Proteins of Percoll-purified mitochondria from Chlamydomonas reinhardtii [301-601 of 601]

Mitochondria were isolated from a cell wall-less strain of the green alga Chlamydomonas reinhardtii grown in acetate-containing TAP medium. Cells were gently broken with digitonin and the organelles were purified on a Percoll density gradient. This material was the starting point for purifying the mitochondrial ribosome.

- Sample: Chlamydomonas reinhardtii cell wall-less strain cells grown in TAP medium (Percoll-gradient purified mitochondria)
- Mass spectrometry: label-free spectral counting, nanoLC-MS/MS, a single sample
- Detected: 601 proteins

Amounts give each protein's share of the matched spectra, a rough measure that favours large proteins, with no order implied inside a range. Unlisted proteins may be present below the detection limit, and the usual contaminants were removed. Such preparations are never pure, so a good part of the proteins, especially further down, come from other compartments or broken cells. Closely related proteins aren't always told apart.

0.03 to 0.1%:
- Aldehyde dehydrogenase (ALD1)
- Ubiquinol oxidase (AOX1)
- Betaine lipid synthase (BTA1)
- Predicted protein (CHLREDRAFT_186761)
- Golgi apparatus protein 1 (CHLRE_01g005050v5)
- Uncharacterized protein (CHLRE_01g010400v5)
- Protease Do-like PDZ domain-containing protein (CHLRE_01g013300v5)
- NIPSNAP domain-containing protein (CHLRE_01g015750v5)
- Uncharacterized protein (CHLRE_01g017050v5)
- M16C_associated domain-containing protein (CHLRE_01g020918v5)
- Large ribosomal subunit protein uL3m (CHLRE_01g022250v5)
- FAD-binding domain-containing protein (CHLRE_01g026900v5)
- Serine aminopeptidase S33 domain-containing protein (CHLRE_01g028250v5)
- Proline dehydrogenase (CHLRE_01g036850v5)
- HotDog ACOT-type domain-containing protein (CHLRE_01g037350v5)
- Ribosomal protein L27 (CHLRE_01g053600v5)
- Uncharacterized protein (CHLRE_02g077200v5)
- Mitochondrial carrier protein (CHLRE_02g092050v5)
- Mitochondrial pyruvate carrier (CHLRE_02g113100v5)
- Uncharacterized protein (CHLRE_02g143567v5)
- Pseudouridine-5'-phosphate glycosidase (CHLRE_02g144000v5)
- RAP domain-containing protein (CHLRE_03g145947v5)
- Uncharacterized protein (CHLRE_03g148150v5)
- Uncharacterized protein (CHLRE_03g156350v5)
- L-lactate oxidase (CHLRE_03g171300v5)
- Uncharacterized protein (CHLRE_03g171500v5)
- GTPase Der (CHLRE_03g172250v5)
- Gal_mutarotas_2 domain-containing protein (CHLRE_03g190500v5)
- Proton pump-interactor 1 (CHLRE_03g194350v5)
- Uncharacterized protein (CHLRE_03g196900v5)
- Uncharacterized protein (CHLRE_03g211409v5)
- Thiol methyltransferase 2 (CHLRE_04g215600v5)
- Mur_ligase_M domain-containing protein (CHLRE_05g239100v5)
- Mitochondrial ribosomal protein L22 (CHLRE_05g242950v5)
- Peptidase S49 domain-containing protein (CHLRE_06g267700v5)
- L51_S25_CI-B8 domain-containing protein (CHLRE_06g270650v5)
- Lipoyl-binding domain-containing protein (CHLRE_06g278227v5)
- Uncharacterized protein (CHLRE_06g283350v5)
- Peptidyl-prolyl cis-trans isomerase (CHLRE_06g284900v5)
- Methyltransf_25 domain-containing protein (CHLRE_06g286350v5)
- RIBOSOMAL_L9 domain-containing protein (CHLRE_06g307950v5)
- J domain-containing protein (CHLRE_06g308150v5)
- Glutaredoxin (CHLRE_07g325600v5)
- Uncharacterized protein (CHLRE_07g327850v5)
- KOW domain-containing protein (CHLRE_07g330450v5)
- Complex 1 LYR protein domain-containing protein (CHLRE_07g332150v5)
- Uncharacterized protein (CHLRE_07g345850v5)
- Thioredoxin reductase (CHLRE_07g355600v5)
- Lipoyl synthase, mitochondrial (CHLRE_08g359700v5)
- FAD-binding PCMH-type domain-containing protein (CHLRE_08g370550v5)
- Tr-type G domain-containing protein (CHLRE_08g376800v5)
- Uncharacterized protein (CHLRE_08g377150v5)
- Uncharacterized protein (CHLRE_08g382950v5)
- Small ribosomal subunit protein bS18c (CHLRE_09g388282v5)
- SAC domain-containing protein (CHLRE_09g388750v5)
- Uncharacterized protein (CHLRE_09g392579v5)
- ADP/ATP translocase (CHLRE_09g394800v5)
- Lon N-terminal domain-containing protein (CHLRE_09g397300v5)
- IF3_C domain-containing protein (CHLRE_09g398215v5)
- SPX domain-containing protein (CHLRE_09g402775v5)
- S5 DRBM domain-containing protein (CHLRE_09g407100v5)
- Uncharacterized protein (CHLRE_09g407650v5)
- WW domain-containing protein (CHLRE_09g408700v5)
- Uncharacterized protein (CHLRE_09g412300v5)
- Uncharacterized protein (CHLRE_10g428350v5)
- Mitochondrial pyruvate carrier (CHLRE_10g433400v5)
- SAM_MT_RSMB_NOP domain-containing protein (CHLRE_10g433650v5)
- Mitochondrial inner membrane translocase (CHLRE_10g434250v5)
- PKS_KS domain-containing protein (CHLRE_10g438050v5)
- Uncharacterized protein (CHLRE_10g445750v5)
- AB hydrolase-1 domain-containing protein (CHLRE_10g451100v5)
- DUF155 domain-containing protein (CHLRE_10g455250v5)
- NAD(P)H dehydrogenase (quinone) (CHLRE_10g456050v5)
- Uncharacterized protein (CHLRE_10g461650v5)
- Tr-type G domain-containing protein (CHLRE_11g467553v5)
- Uncharacterized protein (CHLRE_11g467722v5)
- Uncharacterized protein (CHLRE_12g483850v5)
- Geranyl diphosphate synthase (CHLRE_12g511700v5)
- Uncharacterized protein (CHLRE_12g515700v5)
- Small ribosomal subunit protein mS23 (CHLRE_12g530500v5)
- Uncharacterized protein (CHLRE_12g538100v5)
- Glyoxysomal processing protease, glyoxysomal (CHLRE_12g548200v5)
- J domain-containing protein (CHLRE_12g551500v5)
- Uncharacterized protein (CHLRE_12g551900v5)
- ETF domain-containing protein (CHLRE_12g554953v5)
- type II protein arginine methyltransferase (CHLRE_13g584700v5)
- Uncharacterized protein (CHLRE_14g610351v5)
- Uncharacterized protein (CHLRE_14g614950v5)
- CTP_transf_like domain-containing protein (CHLRE_14g626950v5)
- SCP2 domain-containing protein (CHLRE_14g633550v5)
- EF-hand domain-containing protein (CHLRE_16g648350v5)
- cGMP-dependent protein kinase (CHLRE_16g663200v5)
- Uncharacterized protein (CHLRE_16g663350v5)
- Pyrrolo-quinoline quinone repeat domain-containing protein (CHLRE_16g691150v5)
- Uncharacterized protein (CHLRE_17g696550v5)
- Carbohydrate kinase PfkB domain-containing protein (CHLRE_17g701100v5)
- Uncharacterized protein (CHLRE_17g702800v5)
- GPR1/FUN34/yaaH family protein (CHLRE_17g702950v5)
- Uncharacterized protein (CHLRE_17g707900v5)
- Dynamin-related GTPase (CHLRE_17g724150v5)
- AAA domain-containing protein (CHLRE_17g726150v5)
- AMP-dependent synthetase/ligase domain-containing protein (CHLRE_17g726700v5)
- Thioredoxin domain-containing protein (CHLRE_17g732850v5)
- Uncharacterized protein (CHLRE_17g743597v5)
- Cytochrome c oxidase assembly protein (COX23)
- Peptidyl-prolyl cis-trans isomerase (CYN19-2)
- Peptidyl-prolyl cis-trans isomerase (CYN20-3)
- Flagellar associated protein, quinone reductase-like protein (FAP191)
- Multicopper ferroxidase (FOX1)
- Cytochrome c heme lyase (HCS1)
- Chlorophyll a-b binding protein, chloroplastic (LhcII-1.3)
- Cobalamin-independent methionine synthase (METE)
- Mitochondrial carrier protein (MITC10)
- Mitochondrial substrate carrier protein (MITC18)
- Malic enzyme (MME2)
- Mitochondrial ribosomal protein L23 (MRPL23)
- Complex I intermediate-associated CIA30 protein (NUOAF1)
- Mitochondrial NADH:ubiquinone oxidoreductase 18 kDa subunit (NUOB13)
- Presequence translocase-associated protein import motor subunit (PAM18)
- Protein-serine/threonine kinase (PDK1)
- Protein-serine/threonine kinase (PDK3)
- Soluble inorganic pyrophosphatase 1, chloroplastic (ppa1)
- Mitochondrial ubiquinol-cytochrome c oxidoreductase subunit 8 (QCR8)
- Putative sphingomylinase (SM)
- Thioredoxin o (TRXo)

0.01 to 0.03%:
- Phosphoenolpyruvate carboxykinase, splice variant (A8J0N7)
- Assembly factor 2 for F1 mitochondrial ATP synthase, splice variant a (A8J6P8)
- Mitochondrial cytochrome c oxidase assembly protein COX11 (A8JCS0)
- ADP,ATP carrier protein (AAA1)
- ATP synthase subunit beta, chloroplastic (atpB)
- Vacuolar ATP synthase, subunit A (ATPvA1)
- Vacuolar proton pump subunit B (ATPvB)
- Chlorophyll a-b binding protein of LHCII type I, chloroplastic (cabII-1)
- Ubiquinol-cytochrome c oxidoreductase chaperone (CBP3)
- Carotenoid cleavage dioxygenase (CCD1)
- Predicted protein (CHLREDRAFT_175363)
- Predicted protein (CHLREDRAFT_186938)
- Predicted protein (CHLREDRAFT_189576)
- Predicted protein (CHLREDRAFT_191144)
- Predicted protein (CHLREDRAFT_194219)
- CYTOSOL_AP domain-containing protein (CHLRE_01g007700v5)
- G domain-containing protein (CHLRE_01g010150v5)
- WW domain-containing protein (CHLRE_01g010450v5)
- Terpene cyclase/mutase family member (CHLRE_01g011100v5)
- Uncharacterized protein (CHLRE_01g013250v5)
- Uncharacterized protein (CHLRE_01g019650v5)
- MoCF_biosynth domain-containing protein (CHLRE_01g026650v5)
- Ketoreductase domain-containing protein (CHLRE_01g028600v5)
- RanBP2-type domain-containing protein (CHLRE_01g034380v5)
- Uncharacterized protein (CHLRE_01g034800v5)
- Protein phosphatase (CHLRE_01g036200v5)
- Adenosylcobinamide-GDP ribazoletransferase (CHLRE_01g036950v5)
- Uncharacterized protein (CHLRE_01g044550v5)
- AMP_N domain-containing protein (CHLRE_01g046150v5)
- BPL/LPL catalytic domain-containing protein (CHLRE_01g053750v5)
- Peptidase_M3 domain-containing protein (CHLRE_02g073400v5)
- Uncharacterized protein (CHLRE_02g076150v5)
- Pherophorin domain-containing protein (CHLRE_02g077550v5)
- Uncharacterized protein (CHLRE_02g079400v5)
- SET domain-containing protein (CHLRE_02g086076v5)
- Clp R domain-containing protein (CHLRE_02g090850v5)
- Transcription factor (CHLRE_02g091550v5)
- Peptidylprolyl isomerase (CHLRE_02g092250v5)
- 7,8-dihydroneopterin aldolase (CHLRE_02g097450v5)
- Uncharacterized protein (CHLRE_02g107200v5)
- SET domain-containing protein (CHLRE_02g116850v5)
- CHCH domain-containing protein (CHLRE_02g146700v5)
- NADH-cytochrome b5 reductase (CHLRE_03g145547v5)
- Uncharacterized protein (CHLRE_03g158600v5)
- protein-L-isoaspartate(D-aspartate) O-methyltransferase (CHLRE_03g162100v5)
- FIST domain-containing protein (CHLRE_03g173950v5)
- Mur_ligase_M domain-containing protein (CHLRE_03g176800v5)
- methylcrotonoyl-CoA carboxylase (CHLRE_03g181200v5)
- Mitochondrial ribosomal protein L17 (CHLRE_03g193550v5)
- Uncharacterized protein (CHLRE_03g198150v5)
- Mitochondrial carrier protein (CHLRE_03g200543v5)
- Uncharacterized protein (CHLRE_04g214900v5)
- Uncharacterized protein (CHLRE_04g217904v5)
- tryptophan--tRNA ligase (CHLRE_05g238322v5)
- GP-PDE domain-containing protein (CHLRE_05g242178v5)
- Branched-chain-amino-acid aminotransferase (CHLRE_05g245900v5)
- Rhodanese domain-containing protein (CHLRE_05g247400v5)
- Glutathione S-transferase (CHLRE_05g247550v5)
- glutathione-disulfide reductase (CHLRE_06g262100v5)
- FTCD_N domain-containing protein (CHLRE_06g267000v5)
- Phospholipid scramblase (CHLRE_06g267850v5)
- Protein kinase C binding protein (CHLRE_06g273000v5)
- Dethiobiotin synthase (CHLRE_06g277200v5)
- CL1 (CHLRE_06g278090v5)
- Uncharacterized protein (CHLRE_06g278098v5)
- Uncharacterized protein (CHLRE_06g281850v5)
- PKS_ER domain-containing protein (CHLRE_06g297400v5)
- Reticulon-like protein (CHLRE_06g308950v5)
- Transket_pyr domain-containing protein (CHLRE_06g311050v5)
- Uncharacterized protein (CHLRE_07g313050v5)
- tRNA-synt_1c domain-containing protein (CHLRE_07g313700v5)
- Peptidase C83 domain-containing protein (CHLRE_07g319500v5)
- 4HBT domain-containing protein (CHLRE_07g323150v5)
- Lipase_3 domain-containing protein (CHLRE_07g325150v5)
- Uncharacterized protein (CHLRE_07g337100v5)
- Uncharacterized protein (CHLRE_08g358552v5)
- Uncharacterized protein (CHLRE_08g361500v5)
- Small ribosomal subunit protein uS19c (CHLRE_08g375250v5)
- Methyltranfer_dom domain-containing protein (CHLRE_09g389200v5)
- Uncharacterized protein (CHLRE_09g390245v5)
- Peptidase_M43 domain-containing protein (CHLRE_09g391801v5)
- glutathione-disulfide reductase (CHLRE_09g396252v5)
- Uncharacterized protein (CHLRE_09g398700v5)
- Mitochondrial carrier protein (CHLRE_09g399326v5)
- Mitochondrial import inner membrane translocase subunit Tim21 (CHLRE_09g405550v5)
- AA_TRNA_LIGASE_II domain-containing protein (CHLRE_10g421600v5)
- S1 motif domain-containing protein (CHLRE_10g432200v5)
- Uncharacterized protein (CHLRE_10g436550v5)
- ATP synthase mitochondrial F1 complex assembly factor 1 (CHLRE_10g437050v5)
- Mitochondrial carrier protein (CHLRE_10g439050v5)
- Uncharacterized protein (CHLRE_10g439900v5)
- PI31 proteasome regulator N-terminal domain-containing protein (CHLRE_10g446200v5)
- Mitochondrial carrier protein (CHLRE_10g449100v5)
- Cytochrome c oxidase assembly factor 6 (CHLRE_10g466000v5)
- Amidohydro-rel domain-containing protein (CHLRE_11g467550v5)
- Cofac_haem_bdg domain-containing protein (CHLRE_11g475750v5)
- Ribosomal_L18e/L15P domain-containing protein (CHLRE_11g476800v5)
- Adhesin domain-containing protein (CHLRE_11g476950v5)
- cGMP-dependent protein kinase (CHLRE_12g493250v5)
- DAO domain-containing protein (CHLRE_12g493500v5)
- Tr-type G domain-containing protein (CHLRE_12g498600v5)
- Peptidase M20 dimerisation domain-containing protein (CHLRE_12g508500v5)
- Golgi apparatus protein 1 (CHLRE_12g512000v5)
- Large ribosomal subunit protein uL4m (CHLRE_12g520400v5)
- Uncharacterized protein (CHLRE_12g521050v5)
- ATP-dependent Clp protease proteolytic subunit (CHLRE_12g521450v5)
- Dolichyl-diphosphooligosaccharide--protein glycosyltransferase subunit 1 (CHLRE_12g523300v5)
- Uncharacterized protein (CHLRE_12g525150v5)
- Methyltransferase type 11 domain-containing protein (CHLRE_12g529350v5)
- PPIase cyclophilin-type domain-containing protein (CHLRE_12g544113v5)
- Uncharacterized protein (CHLRE_12g544600v5)
- RRF domain-containing protein (CHLRE_12g545177v5)
- Methyltransf_25 domain-containing protein (CHLRE_12g550200v5)
- Succinate dehydrogenase assembly factor 2, mitochondrial (CHLRE_12g550750v5)
- Sarcaleumin-like protein (CHLRE_12g557250v5)
- Uncharacterized protein (CHLRE_12g558150v5)
- C2 domain-containing protein (CHLRE_12g559450v5)
- Glutathione S-transferase (CHLRE_12g559800v5)
- Uncharacterized protein (CHLRE_13g571100v5)
- Methyltransf_11 domain-containing protein (CHLRE_13g584750v5)
- Uncharacterized protein (CHLRE_13g604300v5)
- Peptidase M20 dimerisation domain-containing protein (CHLRE_13g607000v5)
- Uncharacterized protein (CHLRE_13g607550v5)
- Ribosomal_S7 domain-containing protein (CHLRE_14g618700v5)
- GCK domain-containing protein (CHLRE_14g619950v5)
- CRM domain-containing protein (CHLRE_14g625901v5)
- FAD-binding domain-containing protein (CHLRE_14g630895v5)
- Sulfhydryl oxidase (CHLRE_14g633000v5)
- zf-Tim10_DDP domain-containing protein (CHLRE_16g650800v5)
- SET domain-containing protein (CHLRE_16g662500v5)
- HVA22-like protein (CHLRE_17g696850v5)
- PNPLA domain-containing protein (CHLRE_17g699100v5)
- Uncharacterized protein (CHLRE_17g705900v5)
- Serine aminopeptidase S33 domain-containing protein (CHLRE_17g718600v5)
- Metallophos domain-containing protein (CHLRE_17g718800v5)
- Uncharacterized protein (CHLRE_17g721800v5)
- Small ribosomal subunit protein uS15c (CHLRE_17g731250v5)
- Aminotran_1_2 domain-containing protein (CHLRE_17g733650v5)
- Ribosomal_S10 domain-containing protein (CHLRE_24g755297v5)
- Transmembrane protein of CMA family (CMA4)
- Ubiquinone biosynthesis O-methyltransferase, mitochondrial (COQ3)
- Flavin-dependent monoxygenase (COQ6)
- Cytochrome b5 protein (CYB5_1)
- Peptidyl-prolyl cis-trans isomerase (CYN19-3)
- Nucleoside diphosphate kinase (FAP103)
- Glutathione peroxidase-like peroxiredoxin GPX5 (GPX5)
- Hydroxyproline-rich cell wall protein (HRP3)
- Heat shock protein 70A (HSP70A)
- Heat shock protein 90B (HSP90B)
- Chlorophyll a-b binding protein, chloroplastic (LHCA2)
- Chlorophyll a-b binding protein CP29 (Lhcb4)
- LYR protein (LYR1)
- Mitochondrial substrate carrier protein (MITC13)
- ABC transporter, multidrug resistance associated protein (MRP2)
- Mitochondrial ribosomal protein L11 (MRPL11)
- Mitochondrial ribosomal protein L13 (MRPL13)
- Mitochondrial ribosomal protein S6 (MRPS6)
- NADH-ubiquinone oxidoreductase chain 1 (ND1)
- NADH-ubiquinone oxidoreductase chain 3 (NUO3)
- NADH:ubiquinone oxidoreductase 10 kDa subunit (NUOB18)
- PFL activating enzyme (pflA)
- Phototropin (PHOT)
- Photosystem I P700 chlorophyll a apoprotein A1 (psaA)
- Photosystem I iron-sulfur center (psaC)
- Photosystem I reaction center subunit III, chloroplastic (PSAF)
- Photosystem II CP47 reaction center protein (psbB)
- Photosystem II CP43 reaction center protein (psbC)
- Photosystem II D2 protein (psbD)
- Oxygen-evolving enhancer protein 1 of photosystem II (PSBO)
- Oxygen-evolving enhancer protein 2, chloroplastic (PSBP)
- Small rab-related GTPase (RABB1)
- Small rab-related GTPase (RABF1)
- SEC61-alpha subunit of ER-translocon (SEC61A)
- Mitochondrial inner membrane translocase (TIM8)
- Mitochondrial inner membrane translocase (TIM9)
- GTP-binding protein YPTC1 (YPTC1)